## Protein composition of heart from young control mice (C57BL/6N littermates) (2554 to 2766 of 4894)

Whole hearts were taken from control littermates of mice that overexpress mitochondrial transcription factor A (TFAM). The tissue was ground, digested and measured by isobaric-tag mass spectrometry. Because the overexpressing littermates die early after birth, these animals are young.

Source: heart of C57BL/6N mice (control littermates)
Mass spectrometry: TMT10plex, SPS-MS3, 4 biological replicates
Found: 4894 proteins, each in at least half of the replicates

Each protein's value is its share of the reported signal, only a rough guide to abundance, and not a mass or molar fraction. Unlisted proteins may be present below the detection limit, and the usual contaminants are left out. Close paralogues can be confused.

rank,gene name,accession,protein name,amount (ppm)
2554,Snf8,Q9CZ28,Vacuolar-sorting protein SNF8,31
2555,Pdcd4,Q61823,Programmed cell death protein 4,31
2556,Rere,Q80TZ9,Arginine-glutamic acid dipeptide repeats protein,31
2557,Sugp1,Q8CH02,SURP and G-patch domain-containing protein 1,31
2558,Dcun1d1,Q9QZ73,DCN1-like protein 1,31
2559,Fbln1,Q08879,Fibulin-1,31
2560,Daam1,Q8BPM0,Disheveled-associated activator of morphogenesis 1,31
2561,Gaa,P70699,Lysosomal alpha-glucosidase,31
2562,Pdcl,Q9DBX2,Phosducin-like protein,31
2563,Phf3,B2RQG2,PHD finger protein 3,31
2564,Carhsp1,Q9CR86,Calcium-regulated heat stable protein 1,31
2565,Mcm7,Q61881,DNA replication licensing factor MCM7,31
2566,Tmed4,Q8R1V4,Transmembrane emp24 domain-containing protein 4,31
2567,2310022A10Rik,A0A0R4J2B5,Uncharacterized protein C19orf47 homolog,31
2568,Kyat1,Q8BTY1,Kynurenine--oxoglutarate transaminase 1,31
2569,Gpx3,P46412,Glutathione peroxidase 3,31
2570,Slc4a1ap,E9Q585,"Solute carrier family 4 (anion exchanger), member 1, adaptor protein",31
2571,Bag5,Q8CI32,BAG family molecular chaperone regulator 5,31
2572,Actr10,Q9QZB7,Actin-related protein 10,31
2573,Cdkn2c,Q60772,Cyclin-dependent kinase 4 inhibitor C,31
2574,Ppp4r1,Q8K2V1,Serine/threonine-protein phosphatase 4 regulatory subunit 1,31
2575,Eny2,Q9JIX0,Transcription and mRNA export factor ENY2,31
2576,Reps1,O54916,RalBP1-associated Eps domain-containing protein 1,31
2577,Plcb3,P51432,"1-phosphatidylinositol 4,5-bisphosphate phosphodiesterase beta-3",31
2578,Metap1,Q8BP48,Methionine aminopeptidase 1,31
2579,Peak1,Q69Z38,Inactive tyrosine-protein kinase PEAK1,31
2580,Ppox,P51175,Protoporphyrinogen oxidase,31
2581,Spin1,Q61142,Spindlin-1,31
2582,Apbb2,Q9DBR4,Amyloid beta precursor protein binding family B member 2,30
2583,Rabgap1,A2AWA9,Rab GTPase-activating protein 1,30
2584,Pkig,O70139,cAMP-dependent protein kinase inhibitor gamma,30
2585,Hmgn5,Q9JL35,High mobility group nucleosome-binding domain-containing protein 5,30
2586,Ptpa,P58389,Serine/threonine-protein phosphatase 2A activator,30
2587,Fam210a,Q8BGY7,Protein FAM210A,30
2588,Rftn1,Q6A0D4,Raftlin,30
2589,Rapgef2,Q8CHG7,Rap guanine nucleotide exchange factor 2,30
2590,Anapc7,Q9WVM3,Anaphase-promoting complex subunit 7,30
2591,Ppp6c,Q9CQR6,Serine/threonine-protein phosphatase 6 catalytic subunit,30
2592,Mkrn2,Q9ERV1,E3 ubiquitin-protein ligase makorin-2,30
2593,Homer3,Q99JP6,Homer protein homolog 3,30
2594,Thyn1,Q91YJ3,Thymocyte nuclear protein 1,30
2595,Vldlr,P98156,Very low-density lipoprotein receptor,30
2596,Mtpap,Q9D0D3,"Poly(A) RNA polymerase, mitochondrial",30
2597,Arhgef6,Q8K4I3,Rho guanine nucleotide exchange factor 6,30
2598,Nde1,Q9CZA6,Nuclear distribution protein nudE homolog 1,30
2599,Rpe,Q8VEE0,Ribulose-phosphate 3-epimerase,30
2600,Mtch2,Q791V5,Mitochondrial carrier homolog 2,30
2601,Prkg1,P0C605,cGMP-dependent protein kinase 1,30
2602,Llgl1,Q80Y17,Lethal(2) giant larvae protein homolog 1,30
2603,Srpk2,O54781,SRSF protein kinase 2,30
2604,Dnajb6,O54946,DnaJ homolog subfamily B member 6,30
2605,Mrps2,Q924T2,Small ribosomal subunit protein uS2m,30
2606,Mfap1b/Mfap1a,C0HKD9,Microfibrillar-associated protein 1B,30
2607,Esd,Q9R0P3,S-formylglutathione hydrolase,30
2608,Oxr1,Q4KMM3,Oxidation resistance protein 1,30
2609,Agt,P11859,Angiotensinogen,30
2610,Rbck1,Q9WUB0,RanBP-type and C3HC4-type zinc finger-containing protein 1,30
2611,Tomm6,Q9CQN3,Mitochondrial import receptor subunit TOM6 homolog,30
2612,Tns2,Q8CGB6,Tensin-2,30
2613,Crlf3,Q9Z2L7,Cytokine receptor-like factor 3,30
2614,Aebp1,Q640N1,Adipocyte enhancer-binding protein 1,30
2615,Atp6v0a1,Q9Z1G4,V-type proton ATPase 116 kDa subunit a 1,30
2616,Rel,P15307,Proto-oncogene c-Rel,30
2617,Adrm1,Q9JKV1,Proteasomal ubiquitin receptor ADRM1,30
2618,Rhot1,Q8BG51,Mitochondrial Rho GTPase 1,30
2619,Sh3pxd2b,A2AAY5,SH3 and PX domain-containing protein 2B,30
2620,Emc3,Q99KI3,ER membrane protein complex subunit 3,30
2621,Naa25,Q8BWZ3,"N-alpha-acetyltransferase 25, NatB auxiliary subunit",30
2622,Mcts1,Q9DB27,Malignant T-cell-amplified sequence 1,30
2623,Calcoco1,Q8CGU1,Calcium-binding and coiled-coil domain-containing protein 1,29
2624,Kif1b,Q60575,Kinesin-like protein KIF1B,29
2625,Sparcl1,P70663,SPARC-like protein 1,29
2626,Nup35,Q8R4R6,Nucleoporin NUP35,29
2627,Usp8,Q80U87,Ubiquitin carboxyl-terminal hydrolase 8,29
2628,Exosc6,Q8BTW3,Exosome complex component MTR3,29
2629,Asb2,Q8K0L0,Ankyrin repeat and SOCS box protein 2,29
2630,Abcb7,Q61102,"Iron-sulfur clusters transporter ABCB7, mitochondrial",29
2631,Pkia,P63248,cAMP-dependent protein kinase inhibitor alpha,29
2632,Mcrip1,Q3UGS4,Mapk-regulated corepressor-interacting protein 1,29
2633,Ranbp9,P69566,Ran-binding protein 9,29
2634,Sumo1,P63166,Small ubiquitin-related modifier 1,29
2635,Vars2,Q3U2A8,"Valine--tRNA ligase, mitochondrial",29
2636,Wtap,Q9ER69,Pre-mRNA-splicing regulator WTAP,29
2637,Pik3r1,P26450,Phosphatidylinositol 3-kinase regulatory subunit alpha,29
2638,Nfic,P70255,Nuclear factor 1 C-type,29
2639,Szrd1,Q6NXN1,SUZ RNA-binding domain-containing,29
2640,Prps1,Q9D7G0,Ribose-phosphate pyrophosphokinase 1,29
2641,Pstpip2,Q99M15,Proline-serine-threonine phosphatase-interacting protein 2,29
2642,Pdpk1,Q9Z2A0,3-phosphoinositide-dependent protein kinase 1,29
2643,Larp4,Q8BWW4,La-related protein 4,29
2644,Nup58,Q8R332,Nucleoporin p58/p45,29
2645,Kpna2,P52293,Importin subunit alpha-1,29
2646,Poldip2,Q91VA6,Polymerase delta-interacting protein 2,29
2647,Gpc1,Q9QZF2,Glypican-1,29
2648,Clic5,Q8BXK9,Chloride intracellular channel protein 5,29
2649,Ppp1r10,Q80W00,Serine/threonine-protein phosphatase 1 regulatory subunit 10,29
2650,Myof,Q69ZN7,Myoferlin,29
2651,Ppp6r3,Q922D4,Serine/threonine-protein phosphatase 6 regulatory subunit 3,29
2652,Sdsl,Q8R238,Serine dehydratase-like,29
2653,Adgrf5,G5E8Q8,Adhesion G protein-coupled receptor F5,29
2654,Lgmn,O89017,Legumain,29
2655,Nae1,Q8VBW6,NEDD8-activating enzyme E1 regulatory subunit,29
2656,Pcdh7,A0A0A6YY83,Protocadherin 7,29
2657,Trim47,Q8C0E3,E3 ubiquitin-protein ligase TRIM47,29
2658,Lamtor1,Q9CQ22,Ragulator complex protein LAMTOR1,29
2659,Gid8,Q9D7M1,Glucose-induced degradation protein 8 homolog,29
2660,Eif2b4,Q61749,Translation initiation factor eIF2B subunit delta,29
2661,Srm,Q64674,Spermidine synthase,29
2662,Fmnl3,Q6ZPF4,Formin-like protein 3,29
2663,Tes,P47226,Testin,29
2664,Znf787,Q8BIF9,Zinc finger protein 787,29
2665,Qrich1,Q3UA37,Transcriptional regulator QRICH1,29
2666,Pck2,Q8BH04,"Phosphoenolpyruvate carboxykinase [GTP], mitochondrial",29
2667,Spast,Q9QYY8,Spastin,29
2668,Cul4b,A2A432,Cullin-4B,29
2669,Rbbp9,O88851,Serine hydrolase RBBP9,29
2670,Rbm42,Q91V81,RNA-binding protein 42,29
2671,Ctsl,P06797,Procathepsin L,29
2672,Atf6b,O35451,Cyclic AMP-dependent transcription factor ATF-6 beta,29
2673,Capg,P24452,Macrophage-capping protein,28
2674,Gm45808,A0A1B0GSH8,Predicted gene 45808,28
2675,Mob2,Q8VI63,MOB kinase activator 2,28
2676,Ankle2,Q6P1H6,Ankyrin repeat and LEM domain-containing protein 2,28
2677,Mrfap1,Q9CQL7,MORF4 family-associated protein 1,28
2678,Bles03,Q8VD62,UPF0696 protein C11orf68 homolog,28
2679,Abi3bp,E9Q8E3,ABI family member 3 binding protein,28
2680,Them4,Q3UUI3,Acyl-coenzyme A thioesterase THEM4,28
2681,Casz1,Q9CWL2,Zinc finger protein castor homolog 1,28
2682,Magi1,Q6RHR9,"Membrane-associated guanylate kinase, WW and PDZ domain-containing protein 1",28
2683,Lsp1,P19973,Lymphocyte-specific protein 1,28
2684,Ddx18,Q8K363,ATP-dependent RNA helicase DDX18,28
2685,Ccnt1,Q9QWV9,Cyclin-T1,28
2686,Ggt5,Q9Z2A9,Glutathione hydrolase 5 proenzyme,28
2687,Timm17b,Q9Z0V7,Mitochondrial import inner membrane translocase subunit Tim17-B,28
2688,Ptcd1,Q8C2E4,"Pentatricopeptide repeat-containing protein 1, mitochondrial",28
2689,Fgd5,Q80UZ0,"FYVE, RhoGEF and PH domain-containing protein 5",28
2690,Rsrc2,A2RTL5,Arginine/serine-rich coiled-coil protein 2,28
2691,Map1lc3a,Q91VR7,Microtubule-associated protein 1 light chain 3 alpha,28
2692,Trmt112,Q9DCG9,Multifunctional methyltransferase subunit TRM112-like protein,28
2693,Lsm8,Q6ZWM4,U6 snRNA-associated Sm-like protein LSm8,28
2694,Unc45a,Q99KD5,Protein unc-45 homolog A,28
2695,Loxl1,P97873,Lysyl oxidase homolog 1,28
2696,Stam,P70297,Signal transducing adapter molecule 1,28
2697,Zbtb20,Q8K0L9,Zinc finger and BTB domain-containing protein 20,28
2698,Unc119b,Q8C4B4,Protein unc-119 homolog B,28
2699,Casp6,O08738,Caspase-6,28
2700,Ttc19,Q8CC21,"Tetratricopeptide repeat protein 19, mitochondrial",28
2701,Tinagl1,Q99JR5,Tubulointerstitial nephritis antigen-like,28
2702,Tsn,Q62348,Translin,28
2703,Agps,Q8C0I1,"Alkyldihydroxyacetonephosphate synthase, peroxisomal",28
2704,Uap1l1,Q3TW96,UDP-N-acetylhexosamine pyrophosphorylase-like protein 1,28
2705,Ahdc1,Q6PAL7,Transcription factor Gibbin,28
2706,Taf4,E9QAP7,TATA-box binding protein associated factor 4,28
2707,Galt,Q03249,Galactose-1-phosphate uridylyltransferase,28
2708,Bcas3,Q8CCN5,BCAS3 microtubule associated cell migration factor,28
2709,Fsd1l,Q8BYN5,FSD1-like protein,28
2710,Tdrkh,Q80VL1,Tudor and KH domain-containing protein,28
2711,Dab2ip,Q3UHC7,Disabled homolog 2-interacting protein,28
2712,Akap8l,Q9R0L7,A-kinase anchor protein 8-like,27
2713,Trim3,Q9R1R2,Tripartite motif-containing protein 3,27
2714,Fsd2,Q8BZ52,Fibronectin type III and SPRY domain-containing protein 2,27
2715,Ccdc127,Q3TC33,Coiled-coil domain-containing protein 127,27
2716,Csk,P41241,Tyrosine-protein kinase CSK,27
2717,Gnl1,P36916,Guanine nucleotide-binding protein-like 1,27
2718,Psme4,Q5SSW2,Proteasome activator complex subunit 4,27
2719,Smap,Q9R0P4,Small acidic protein,27
2720,Vcam1,P29533,Vascular cell adhesion protein 1,27
2721,Bcl9l,Q67FY2,B-cell CLL/lymphoma 9-like protein,27
2722,Raver1,Q9CW46,Ribonucleoprotein PTB-binding 1,27
2723,Epn2,Q8CHU3,Epsin-2,27
2724,Ppp1r11,Q8K1L5,E3 ubiquitin-protein ligase PPP1R11,27
2725,Ss18,Q62280,Protein SSXT,27
2726,Dpm1,O70152,Dolichol-phosphate mannosyltransferase subunit 1,27
2727,Sh3bp1,P55194,SH3 domain-binding protein 1,27
2728,Mcm2,P97310,DNA replication licensing factor MCM2,27
2729,Ptpn12,P35831,Tyrosine-protein phosphatase non-receptor type 12,27
2730,Ehmt1,Q5DW34,Histone-lysine N-methyltransferase EHMT1,27
2731,Smarcb1,Q9Z0H3,SWI/SNF-related matrix-associated actin-dependent regulator of chromatin subfamily B member 1,27
2732,Sf3b6,P59708,Splicing factor 3B subunit 6,27
2733,Pum1,Q80U78,Pumilio homolog 1,27
2734,Mast4,Q811L6,Microtubule-associated serine/threonine-protein kinase 4,27
2735,Bpnt2,Q80V26,"Golgi-resident adenosine 3',5'-bisphosphate 3'-phosphatase",27
2736,Jmy,Q9QXM1,Junction-mediating and -regulatory protein,27
2737,Gstm5,P48774,Glutathione S-transferase Mu 5,27
2738,Tpp1,O89023,Tripeptidyl-peptidase 1,27
2739,Dmap1,Q9JI44,DNA methyltransferase 1-associated protein 1,27
2740,Ggps1,Q9WTN0,Geranylgeranyl pyrophosphate synthase,27
2741,Gopc,Q8BH60,Golgi-associated PDZ and coiled-coil motif-containing protein,27
2742,Tut7,Q5BLK4,Terminal uridylyltransferase 7,27
2743,Xrn1,P97789,5'-3' exoribonuclease 1,27
2744,Stat5b,P42232,Signal transducer and activator of transcription 5B,27
2745,Ecm1,Q61508,Extracellular matrix protein 1,27
2746,Ap1m1,P35585,AP-1 complex subunit mu-1,26
2747,Pip4k2b,Q80XI4,Phosphatidylinositol 5-phosphate 4-kinase type-2 beta,26
2748,Arhgap12,Q8C0D4,Rho GTPase-activating protein 12,26
2749,Dnajc1,Q61712,DnaJ homolog subfamily C member 1,26
2750,Xaf1,Q5NBU8,XIAP-associated factor 1,26
2751,Usp9x,P70398,Ubiquitin carboxyl-terminal hydrolase 9X,26
2752,Pkn1,P70268,Serine/threonine-protein kinase N1,26
2753,Itga8,A2ARA8,Integrin alpha-8,26
2754,Actl6a,Q9Z2N8,Actin-like protein 6A,26
2755,Zfand6,Q9DCH6,AN1-type zinc finger protein 6,26
2756,Ddx50,Q99MJ9,ATP-dependent RNA helicase DDX50,26
2757,Stab1,Q8R4Y4,Stabilin-1,26
2758,Impa2,Q91UZ5,Inositol monophosphatase 2,26
2759,Rai1,Q61818,Retinoic acid-induced protein 1,26
2760,Exosc2,Q8VBV3,Exosome complex component RRP4,26
2761,Osbpl8,B9EJ86,Oxysterol-binding protein-related protein 8,26
2762,Cad,B2RQC6,Multifunctional protein CAD,26
2763,Tmem65,Q4VAE3,Transmembrane protein 65,26
2764,Ttc7b,E9Q6P5,Tetratricopeptide repeat protein 7B,26
2765,Mocs3,A2BDX3,Adenylyltransferase and sulfurtransferase MOCS3,26
2766,Papss1,Q60967,Bifunctional 3'-phosphoadenosine 5'-phosphosulfate synthase 1,26